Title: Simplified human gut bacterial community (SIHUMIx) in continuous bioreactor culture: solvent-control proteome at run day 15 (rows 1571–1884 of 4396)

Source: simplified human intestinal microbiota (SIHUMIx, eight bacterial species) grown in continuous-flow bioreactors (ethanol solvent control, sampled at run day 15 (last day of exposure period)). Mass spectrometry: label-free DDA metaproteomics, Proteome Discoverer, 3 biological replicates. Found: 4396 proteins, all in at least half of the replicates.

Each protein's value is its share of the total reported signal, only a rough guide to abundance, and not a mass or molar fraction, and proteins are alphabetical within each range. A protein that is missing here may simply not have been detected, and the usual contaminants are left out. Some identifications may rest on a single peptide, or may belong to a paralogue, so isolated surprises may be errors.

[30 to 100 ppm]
id	protein_name	organism
A0A6P1YTB8	Hemerythrin family protein OS	
A0A6P1YTM6	Galactose-1-phosphate uridylyltransferase OS	
A0A6P1YTQ2	30S ribosomal protein S16 OS	
A0A6P1YXC5	Histidyl-tRNA synthetase OS	
A0A6P1YXI3	Cyclodeaminase/cyclohydrolase family protein OS	
A0A6P1YYY4	Siphovirus Gp157 family protein OS	
A0A6P1YZ15	AAA family ATPase OS	
A0A6P1YZG6	TRAP transporter substrate-binding protein OS	
A0A6P1YZQ5	S1 RNA-binding domain-containing protein OS	
A0A6P1Z071	TPR_REGION domain-containing protein OS	
A0A6P1Z0E8	NADPH-dependent glutamate synthase OS	
A0A6P1Z0P0	Glutamate mutase epsilon subunit OS	
A0A6P1Z118	N5-carboxyaminoimidazole ribonucleotide mutase OS	
A0A6P1Z1P5	N-acetylneuraminate lyase OS	
A0A6P1Z1Q5	Thiamine-binding protein OS	
A0A6P1Z1T7	Disulfide reductase OS	
A0A6P1Z2J6	Terpene cyclase/mutase family protein OS	
A0A6P1Z2M0	50S ribosomal protein L11 OS	
A0A6P1Z2N6	30S ribosomal protein S19 OS	
A0A6P1Z2T8	Alpha-glucosidase OS	
A0A6P1Z3I7	Inositol 2-dehydrogenase OS	
A0A6P1Z403	30S ribosomal protein S17 OS	
A0A6P1Z410	50S ribosomal protein L15 OS	
A0A6P1Z4B2	GTP-sensing transcriptional pleiotropic repressor CodY OS	
A0A6P1Z4J1	Uncharacterized protein OS	
A0A6P1Z4Y2	Alpha/beta hydrolase OS	
A0A6P1Z4Y3	50S ribosomal protein L30 OS	
A0A6P1Z5F6	50S ribosomal protein L16 OS	
A0A6P1Z5H7	30S ribosomal protein S13 OS	
A0A6P1Z5M0	Protein GrpE OS	
A0A6P1Z6D2	DNA-directed RNA polymerase subunit beta' OS	
A0A6P1Z6I0	Ferritin OS	
A0A6P1Z6Q9	Deoxyribose-phosphate aldolase OS	
A0A6P1Z6V1	Asparagine--tRNA ligase OS	
A0A6P1Z733	Sugar ABC transporter permease OS	
A0A6P1Z734	50S ribosomal protein L3 OS	
A0A6P1Z7H4	Carbohydrate ABC transporter permease OS	
A0A6P1Z7W8	Phosphopentomutase OS	
A0A6P1Z8H9	Hsp20/alpha crystallin family protein OS	
A0A6P1Z8V7	Uncharacterized protein OS	
A0A6P1Z937	PucR family transcriptional regulator OS	
A0A6P1Z9E1	Acetolactate synthase OS	
A0A6P1Z9S4	ABC transporter ATP-binding protein OS	
accA	Acetyl-coenzyme A carboxylase carboxyl transferase subunit alpha	Escherichia coli
aceA	Isocitrate lyase	Escherichia coli
aceF	Dihydrolipoyllysine-residue acetyltransferase component of pyruvate dehydrogenase complex	Escherichia coli
adh	NADPH-dependent butanol dehydrogenase OS	Anaerostipes caccae
ANACAC_00254	3-hydroxyacyl-CoA dehydrogenase, NAD binding domain protein OS	Anaerostipes caccae
ANACAC_00495	Sucrose-6-phosphate hydrolase OS	Anaerostipes caccae
ANACAC_01373	GGGtGRT protein	Anaerostipes caccae
ANACAC_02541	Transcriptional regulator, AbrB family OS	Anaerostipes caccae
ANACAC_02851	Phosphoglucomutase/phosphomannomutase, alpha/beta/alpha domain II OS	Anaerostipes caccae
atpH	ATP synthase subunit delta OS	Clostridium butyricum
bcd	Butyryl-CoA dehydrogenase OS	Clostridium butyricum
bioD	ATP-dependent dethiobiotin synthetase BioD OS	Bacteroides thetaiotaomicron
BL0959	Xylulose-5-phosphate/fructose-6-phosphate phosphoketolase OS	Bifidobacterium longum
BT_0082	HNH endonuclease 5 domain-containing protein	Bacteroides thetaiotaomicron
BT_0106	Riboflavin biosynthesis protein RibD-like protein OS	Bacteroides thetaiotaomicron
BT_0128	DUF4296 domain-containing protein	Bacteroides thetaiotaomicron
BT_0169	Putative endonuclease/exonuclease/phosphatase OS	Bacteroides thetaiotaomicron
BT_0180	Methionine synthase OS	Bacteroides thetaiotaomicron
BT_0187	Possible Pirin family protein OS	Bacteroides thetaiotaomicron
BT_0221	Putative ATPase OS	Bacteroides thetaiotaomicron
BT_0260	Acyltransferase family protein OS	Bacteroides thetaiotaomicron
BT_0298	Cation efflux system protein (Outer membrane protein) OS	Bacteroides thetaiotaomicron
BT_0315	Vitellogenin II	Bacteroides thetaiotaomicron
BT_0323	Outer membrane protein beta-barrel domain-containing protein	Bacteroides thetaiotaomicron
BT_0354	NUDIX family hydrolase OS	Bacteroides thetaiotaomicron
BT_0355	Na+/glucose cotransporter OS	Bacteroides thetaiotaomicron
BT_0441	Putative chitobiase OS	Bacteroides thetaiotaomicron
BT_0460	Beta-N-acetylhexosaminidase OS	Bacteroides thetaiotaomicron
BT_0487	Transcriptional regulator OS	Bacteroides thetaiotaomicron
BT_0578	Excinuclease ABC subunit A OS	Bacteroides thetaiotaomicron
BT_0586	Uncharacterized protein	Bacteroides thetaiotaomicron
BT_0631	C_GCAxxG_C_C family protein	Bacteroides thetaiotaomicron
BT_0674	Carboxynorspermidine/carboxyspermidine decarboxylase OS	Bacteroides thetaiotaomicron
BT_0691	DUF3575 domain-containing protein	Bacteroides thetaiotaomicron
BT_0694	ABC transporter, ATP-binding protein OS	Bacteroides thetaiotaomicron
BT_0757	Beta-galactosidase OS	Bacteroides thetaiotaomicron
BT_0776	DUF362 domain-containing protein OS	Bacteroides thetaiotaomicron
BT_0784	Putative RNA-binding protein OS	Bacteroides thetaiotaomicron
BT_0820	Hydrolase	Bacteroides thetaiotaomicron
BT_0871	Diacylglycerol kinase-like, catalytic region OS	Bacteroides thetaiotaomicron
BT_0907	BatA	Bacteroides thetaiotaomicron
BT_0962	Aldo/keto reductase OS	Bacteroides thetaiotaomicron
BT_0970	D-ribitol-5-phosphate phosphatase	Bacteroides thetaiotaomicron
BT_1007	Putative lipoprotein OS	Bacteroides thetaiotaomicron
BT_1008	Xylanase OS	Bacteroides thetaiotaomicron
BT_1028	SusD homolog OS	Bacteroides thetaiotaomicron
BT_1032	Alpha-1,2-mannosidase family protein OS	Bacteroides thetaiotaomicron
BT_1045	Concanavalin A-like lectin/glucanase OS	Bacteroides thetaiotaomicron
BT_1054	DNA helicase OS	Bacteroides thetaiotaomicron
BT_1071	N-acetyltransferase domain-containing protein	Bacteroides thetaiotaomicron
BT_1085	Putative lipoprotein OS	Bacteroides thetaiotaomicron
BT_1086	Putative oligopeptide transporter OS	Bacteroides thetaiotaomicron
BT_1099	Putative arginase OS	Bacteroides thetaiotaomicron
BT_1115	Aldo/keto reductase OS	Bacteroides thetaiotaomicron
BT_1313	L-Ala-D/L-Glu epimerase	Bacteroides thetaiotaomicron
BT_1335	Folylpolyglutamate synthase OS	Bacteroides thetaiotaomicron
BT_1336	Putative translation initiation inhibitor OS	Bacteroides thetaiotaomicron
BT_1345	Glycosyltransferase OS	Bacteroides thetaiotaomicron
BT_1346	Capsule biosynthesis protein capA OS	Bacteroides thetaiotaomicron
BT_1355	Chain-length determining protein	Bacteroides thetaiotaomicron
BT_1414	Alginate_exp domain-containing protein OS	Bacteroides thetaiotaomicron
BT_1479	ABC transporter ATP-binding protein OS	Bacteroides thetaiotaomicron
BT_1480	DUF3805 domain-containing protein	Bacteroides thetaiotaomicron
BT_1490	YncE family protein	Bacteroides thetaiotaomicron
BT_1532	ABC transporter permease OS	Bacteroides thetaiotaomicron
BT_1533	Putative ABC transporter permease component OS	Bacteroides thetaiotaomicron
BT_1555	2-nitropropane dioxygenase-like dioxygenase OS	Bacteroides thetaiotaomicron
BT_1561	DUF4783 domain-containing protein	Bacteroides thetaiotaomicron
BT_1574	Putative outer membrane protein OS	Bacteroides thetaiotaomicron
BT_1575	Putative dehydrogenase OS	Bacteroides thetaiotaomicron
BT_1576	Putative Pirin family protein OS	Bacteroides thetaiotaomicron
BT_1578	Putative metal dependent hydrolase OS	Bacteroides thetaiotaomicron
BT_1583	Thioredoxin domain-containing protein OS	Bacteroides thetaiotaomicron
BT_1631	SusC homolog OS	Bacteroides thetaiotaomicron
BT_1663	Pullulanase OS	Bacteroides thetaiotaomicron
BT_1666	Hydrolase, haloacid dehalogenase-like hydrolase OS	Bacteroides thetaiotaomicron
BT_1675	Conserved protein, with a conserved TPR domain OS	Bacteroides thetaiotaomicron
BT_1680	Putative NADH dehydrogenase/NAD(P)H nitroreductase OS	Bacteroides thetaiotaomicron
BT_1730	dTDP-4-dehydrorhamnose reductase OS	Bacteroides thetaiotaomicron
BT_1798	DUF4925 domain-containing protein	Bacteroides thetaiotaomicron
BT_1813	Sulfatase N-terminal domain-containing protein	Bacteroides thetaiotaomicron
BT_1841	Neutral zinc metallopeptidase OS	Bacteroides thetaiotaomicron
BT_1845	DNA alkylation repair protein	Bacteroides thetaiotaomicron
BT_1851	TPR-repeat-containing protein OS	Bacteroides thetaiotaomicron
BT_1936	FOG: HEAT repeat	Bacteroides thetaiotaomicron
BT_1937	DUF6850 domain-containing protein	Bacteroides thetaiotaomicron
BT_2036	UDP-N-acetylglucosamine kinase OS	Bacteroides thetaiotaomicron
BT_2067	Putative NADH:flavin oxidoreductase OS	Bacteroides thetaiotaomicron
BT_2077	Acetolactate synthase OS	Bacteroides thetaiotaomicron
BT_2083	Lipocalin-like domain-containing protein OS	Bacteroides thetaiotaomicron
BT_2128	Fucose kinase OS	Bacteroides thetaiotaomicron
BT_2134	Putative HD superfamily hydrolase OS	Bacteroides thetaiotaomicron
BT_2148	Glycoside transferase family 4 OS	Bacteroides thetaiotaomicron
BT_2153	Putative Fe-S oxidoreductase OS	Bacteroides thetaiotaomicron
BT_2159	Putative oxidoreductase OS	Bacteroides thetaiotaomicron
BT_2182	DUF1349 domain-containing protein	Bacteroides thetaiotaomicron
BT_2183	Winged helix DNA-binding domain-containing protein	Bacteroides thetaiotaomicron
BT_2278	Lipoprotein, putative OS	Bacteroides thetaiotaomicron
BT_2373	DUF3858 domain-containing protein	Bacteroides thetaiotaomicron
BT_2374	DUF3857 domain-containing protein	Bacteroides thetaiotaomicron
BT_2430	Hexokinase type III OS	Bacteroides thetaiotaomicron
BT_2521	RNA polymerase sigma-54 OS	Bacteroides thetaiotaomicron
BT_2525	Cephalosporin-C deacetylase OS	Bacteroides thetaiotaomicron
BT_2547	Fe-S metabolism associated SufE OS	Bacteroides thetaiotaomicron
BT_2679	Putative ion-channel protein, putative oxidoreductase OS	Bacteroides thetaiotaomicron
BT_2685	Uncharacterized protein	Bacteroides thetaiotaomicron
BT_2749	Putative membrane-associated HD superfamily hydrolase OS	Bacteroides thetaiotaomicron
BT_2760	Corrinoid adenosyltransferase OS	Bacteroides thetaiotaomicron
BT_2791	Uracil phosphoribosyltransferase OS	Bacteroides thetaiotaomicron
BT_2799	Putative PfkB family carbohydrate kinase OS	Bacteroides thetaiotaomicron
BT_2801	Inositol-1-monophosphatase OS	Bacteroides thetaiotaomicron
BT_2805	SusC homolog OS	Bacteroides thetaiotaomicron
BT_2899	Uncharacterized protein	Bacteroides thetaiotaomicron
BT_2940	Multidrug resistance protein OS	Bacteroides thetaiotaomicron
BT_2946	Glycoside transferase family 4 OS	Bacteroides thetaiotaomicron
BT_3035	Carboxy-terminal processing protease OS	Bacteroides thetaiotaomicron
BT_3048	TonB-dependent Receptor Plug Domain	Bacteroides thetaiotaomicron
BT_3128	dITP/XTP pyrophosphatase	Bacteroides thetaiotaomicron
BT_3156	SusC homolog OS	Bacteroides thetaiotaomicron
BT_3256	Serine O-acetyltransferase OS	Bacteroides thetaiotaomicron
BT_3307	Cytokinin riboside 5'-monophosphate phosphoribohydrolase OS	Bacteroides thetaiotaomicron
BT_3314	Thermostable beta-glucosidase B OS	Bacteroides thetaiotaomicron
BT_3323	DUF4348 domain-containing protein	Bacteroides thetaiotaomicron
BT_3341	Big_5 domain-containing protein OS	Bacteroides thetaiotaomicron
BT_3347	Quinoprotein amine dehydrogenase OS	Bacteroides thetaiotaomicron
BT_3348	Putative unsaturated glucuronyl hydrolase OS	Bacteroides thetaiotaomicron
BT_3366	Glycoside transferase family 2 OS	Bacteroides thetaiotaomicron
BT_3410	UPF0145 protein BT_3410	Bacteroides thetaiotaomicron
BT_3432	AAA-ATPase_like domain-containing protein OS	Bacteroides thetaiotaomicron
BT_3484	SusD homolog OS	Bacteroides thetaiotaomicron
BT_3505	SusC homolog OS	Bacteroides thetaiotaomicron
BT_3532	Aldose 1-epimerase OS	Bacteroides thetaiotaomicron
BT_3549	Acetylornithine deacetylase OS	Bacteroides thetaiotaomicron
BT_3665	Alpha-L-fucosidase OS	Bacteroides thetaiotaomicron
BT_3689	DUF2156 domain-containing protein OS	Bacteroides thetaiotaomicron
BT_3770	Transcriptional regulator OS	Bacteroides thetaiotaomicron
BT_3773	Alpha-1,2-mannosidase, putative OS	Bacteroides thetaiotaomicron
BT_3782	Glycoside hydrolase family 73 OS	Bacteroides thetaiotaomicron
BT_3784	Putative alpha-1,2-mannosidase OS	Bacteroides thetaiotaomicron
BT_3807	Putative outer membrane protein OS	Bacteroides thetaiotaomicron
BT_3839	ABC transporter ATP-binding protein OS	Bacteroides thetaiotaomicron
BT_3847	Peptidyl-prolyl cis-trans isomerase	Bacteroides thetaiotaomicron
BT_3849	OstA-like_N domain-containing protein OS	Bacteroides thetaiotaomicron
BT_3855	SusD homolog OS	Bacteroides thetaiotaomicron
BT_3897	Putative thiol:disulfide interchange protein DsbE OS	Bacteroides thetaiotaomicron
BT_3899	Transcriptional regulator OS	Bacteroides thetaiotaomicron
BT_3920	Putative tansport related protein OS	Bacteroides thetaiotaomicron
BT_3949	DUF4827 domain-containing protein	Bacteroides thetaiotaomicron
BT_4098	Trk system potassium uptake protein TrkA OS	Bacteroides thetaiotaomicron
BT_4105	Hexuronate transporter OS	Bacteroides thetaiotaomicron
BT_4107	Putative phosphotransferase enzyme II, C component OS	Bacteroides thetaiotaomicron
BT_4131	Putative haloacid dehalogenase-like hydrolase OS	Bacteroides thetaiotaomicron
BT_4138	Putative aminotransferase OS	Bacteroides thetaiotaomicron
BT_4151	Beta-glucuronidase OS	Bacteroides thetaiotaomicron
BT_4184	Phosphoglycolate phosphatase OS	Bacteroides thetaiotaomicron
BT_4194	Putative integral membrane protein OS	Bacteroides thetaiotaomicron
BT_4293	AAA-ATPase_like domain-containing protein OS	Bacteroides thetaiotaomicron
BT_4328	Ribosomal RNA small subunit methyltransferase E OS	Bacteroides thetaiotaomicron
BT_4350	Tetrapyrrole methylase family protein/MazG family OS	Bacteroides thetaiotaomicron
BT_4360	Uncharacterized protein	Bacteroides thetaiotaomicron
BT_4376	Lipopolysaccharide-assembly	Bacteroides thetaiotaomicron
BT_4451	Putative MTA/SAH nucleosidase OS	Bacteroides thetaiotaomicron
BT_4455	Oxidoreductase, putative glycolate oxidase OS	Bacteroides thetaiotaomicron
BT_4458	Pyridoxal kinase OS	Bacteroides thetaiotaomicron
BT_4533	Uncharacterized protein	Bacteroides thetaiotaomicron
BT_4598	L-selectin	Bacteroides thetaiotaomicron
BT_4649	DUF4890 domain-containing protein	Bacteroides thetaiotaomicron
BT_4659	SusD homolog OS	Bacteroides thetaiotaomicron
BT_4661	DUF4958 domain-containing protein	Bacteroides thetaiotaomicron
BT_4663	Two-component system sensor histidine kinase/response OS	Bacteroides thetaiotaomicron
BT_4674	DUF4738 domain-containing protein	Bacteroides thetaiotaomicron
BT_4703	Chloromuconate cycloisomerase OS	Bacteroides thetaiotaomicron
BT_4738	Formate C-acetyltransferase OS	Bacteroides thetaiotaomicron
BT_4745	YobI-like P-loop NTPase domain-containing protein	Bacteroides thetaiotaomicron
BT_p548201	Uncharacterized protein	Bacteroides thetaiotaomicron
BT_p548203	MarR family transcriptional regulator	Bacteroides thetaiotaomicron
BT_p548233	Putative DNA-binding protein OS	Bacteroides thetaiotaomicron
CLORAM_00169	Macrophage migration inhibitory factor (MIF)	Thomasclavelia ramosa
CLORAM_00170	Cold-shock DNA-binding domain protein OS	Thomasclavelia ramosa
CLORAM_01047	PTS beta-glucoside transporter subunit IIBCA OS	Thomasclavelia ramosa
CLORAM_01056	PTS system mannose/fructose/sorbose family IID component OS	Thomasclavelia ramosa
CLORAM_01248	HPr family phosphocarrier protein OS	Thomasclavelia ramosa
CLORAM_01904	GGGtGRT protein OS	Thomasclavelia ramosa
CLP_0645	PTS system mannose-specific EIIAB component	Clostridium butyricum
CLP_0873	Beta-lactamase domain protein OS	Clostridium butyricum
CLP_0987	Heat shock protein Hsp90 OS	Clostridium butyricum
CLP_1394	Zinc finger protein OS	Clostridium butyricum
CLP_2244	Acyl-coa dehydrogenase, short-chain specific OS	Clostridium butyricum
CLP_3113	Putative arabinose-binding protein OS	Clostridium butyricum
CLP_3360	Multiple sugar-binding transport ATP-binding protein MsmK OS	Clostridium butyricum
CLP_3413	Uncharacterized protein	Clostridium butyricum
CLP_3956	Extracellular solute-binding protein, family 1 OS	Clostridium butyricum
crr	PTS system glucose-specific EIIA component	Escherichia coli
cysC	Adenylyl-sulfate kinase	Bacteroides thetaiotaomicron
deoC	Deoxyribose-phosphate aldolase	Bacteroides thetaiotaomicron
dnaK	Chaperone protein DnaK OS	Clostridium butyricum
dtd	D-aminoacyl-tRNA deacylase	Bacteroides thetaiotaomicron
dxr	1-deoxy-D-xylulose 5-phosphate reductoisomerase	Bacteroides thetaiotaomicron
fabG	3-oxoacyl-[acyl-carrier-protein] reductase FabG	Escherichia coli
fabH1	Beta-ketoacyl-[acyl-carrier-protein] synthase III 1	Bacteroides thetaiotaomicron
fcl	GDP-L-fucose synthase OS	Bacteroides thetaiotaomicron
fusA	Elongation factor G OS	Anaerostipes caccae
glgD	Glucose-1-phosphate adenylyltransferase, GlgD subunit OS	Anaerostipes caccae
glnA	Glutamine synthetase OS	Clostridium butyricum
glpK	Glycerol kinase	Escherichia coli
glyS	Glycine--tRNA ligase beta subunit	Escherichia coli
gnd	6-phosphogluconate dehydrogenase, decarboxylating	Escherichia coli
grcA	Autonomous glycyl radical cofactor	Escherichia coli
hisB	Histidine biosynthesis bifunctional protein HisB	Bacteroides thetaiotaomicron
hisC	Histidinol-phosphate aminotransferase	Bacteroides thetaiotaomicron
hutU	Urocanate hydratase OS	Bacteroides thetaiotaomicron
hydA	Dihydropyrimidinase OS	Anaerostipes caccae
kdsB	3-deoxy-manno-octulosonate cytidylyltransferase	Bacteroides thetaiotaomicron
lysS	Lysine--tRNA ligase OS	Clostridium butyricum
manX	PTS system mannose-specific EIIAB component	Escherichia coli
metK	S-adenosylmethionine synthase OS	Clostridium butyricum
mnmE	tRNA modification GTPase MnmE	Bacteroides thetaiotaomicron
mreB	Cell shape-determining protein MreB OS	Anaerostipes caccae
murI	Glutamate racemase OS	Bacteroides thetaiotaomicron
mutS	DNA mismatch repair protein MutS	Bacteroides thetaiotaomicron
nnrD	Bifunctional NAD(P)H-hydrate repair enzyme OS	Bacteroides thetaiotaomicron
nox	NADH oxidase OS	Clostridium butyricum
nqrB	Na(+)-translocating NADH-quinone reductase subunit B OS	Bacteroides thetaiotaomicron
ompC	Outer membrane porin C	Escherichia coli
ompX	Outer membrane protein X	Escherichia coli
panD	Aspartate 1-decarboxylase	Bacteroides thetaiotaomicron
pckA	Phosphoenolpyruvate carboxykinase (ATP)	Escherichia coli
pflB	Formate acetyltransferase OS	Clostridium butyricum
pgi	Glucose-6-phosphate isomerase	Escherichia coli
pgk	Phosphoglycerate kinase OS	Clostridium butyricum
pnp	Polyribonucleotide nucleotidyltransferase	Escherichia coli
ppa	Inorganic pyrophosphatase	Escherichia coli
ptsP	Phosphoenolpyruvate-protein phosphotransferase OS	Thomasclavelia ramosa
purC	Phosphoribosylaminoimidazole-succinocarboxamide synthase OS	Anaerostipes caccae
pyk	Pyruvate kinase OS	Clostridium butyricum
pyrD	Dihydroorotate dehydrogenase B (NAD(+)), catalytic subunit	Bacteroides thetaiotaomicron
rex	Redox-sensing transcriptional repressor Rex	Bacteroides thetaiotaomicron
rho	Transcription termination factor Rho	Escherichia coli
ridA	2-iminobutanoate/2-iminopropanoate deaminase	Escherichia coli
rlmN	Probable dual-specificity RNA methyltransferase RlmN	Bacteroides thetaiotaomicron
rplD	50S ribosomal protein L4 OS	Anaerostipes caccae
rplJ	50S ribosomal protein L10 OS	Anaerostipes caccae
rplK	50S ribosomal protein L11 OS	Clostridium butyricum
rplK	Large ribosomal subunit protein uL11	Escherichia coli
rplL	50S ribosomal protein L7/L12 OS	Anaerostipes caccae
rplM	50S ribosomal protein L13 OS	Anaerostipes caccae
rplN	Large ribosomal subunit protein uL14	Escherichia coli
rplQ	50S ribosomal protein L17 OS	Anaerostipes caccae
rplU	50S ribosomal protein L21 OS	Anaerostipes caccae
rplW	50S ribosomal protein L23 OS	Anaerostipes caccae
rplX	Large ribosomal subunit protein uL24	Escherichia coli
rpmB	Large ribosomal subunit protein bL28	Escherichia coli
rpmC	50S ribosomal protein L29 OS	Thomasclavelia ramosa
rpmD	Large ribosomal subunit protein uL30	Escherichia coli
rpmH	Large ribosomal subunit protein bL34	Bacteroides thetaiotaomicron
rpsE	30S ribosomal protein S5 OS	Clostridium butyricum
rpsE	30S ribosomal protein S5 OS	Anaerostipes caccae
rpsI	Small ribosomal subunit protein uS9	Escherichia coli
rpsK	Small ribosomal subunit protein uS11	Escherichia coli
rpsM	30S ribosomal protein S13 OS	Clostridium butyricum
rsfS	Ribosomal silencing factor RsfS OS	Bacteroides thetaiotaomicron
ruvB	Holliday junction branch migration complex subunit RuvB	Bacteroides thetaiotaomicron
sigA	RNA polymerase sigma factor SigA OS	Clostridium butyricum
spo0A	Stage 0 sporulation protein A homolog OS	Clostridium butyricum
tarL	Ribitolphosphotransferase OS	Lactiplantibacillus plantarum
tktA	Transketolase 1	Escherichia coli
tpiA	Triosephosphate isomerase OS	Anaerostipes caccae
trpS	Tryptophan--tRNA ligase	Escherichia coli
upp	Uracil phosphoribosyltransferase	Escherichia coli
uxaC	Uronate isomerase	Escherichia coli
yidC	Membrane protein insertase YidC	Bacteroides thetaiotaomicron